Trypanosoma cruzi Putative methyltransferase domain containing protein (C4B63_24g215)

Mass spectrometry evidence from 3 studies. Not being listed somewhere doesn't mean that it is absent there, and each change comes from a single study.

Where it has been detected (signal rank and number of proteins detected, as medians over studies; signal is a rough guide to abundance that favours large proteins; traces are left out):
- cultured cells  rank 470 of 3200 (1 study)
- trypomastigotes  rank 450 of 2300 (1 study)
- cultured cells (Trypanosoma cruzi with Rattus norvegicus)  rank 630 of 3100 (1 study)

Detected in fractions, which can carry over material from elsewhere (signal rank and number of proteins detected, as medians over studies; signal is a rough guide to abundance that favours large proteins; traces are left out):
- cultured cells, soluble fraction  rank 430 of 2000 (1 study)

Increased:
- metacyclic trypomastigotes vs epimastigotes — Trypanosoma cruzi Sylvio X10 metacyclic trypomastigotes purified from culture vs Trypanosoma cruzi Sylvio X10 epimastigotes from axenic culture — 1.4× (n=4)

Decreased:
- cell-derived trypomastigotes vs epimastigotes — Trypanosoma cruzi Sylvio X10 cell culture-derived trypomastigotes from infected H9-C2 cardiomyocyte cultures vs Trypanosoma cruzi Sylvio X10 epimastigotes from axenic culture — 1.6× (n=4)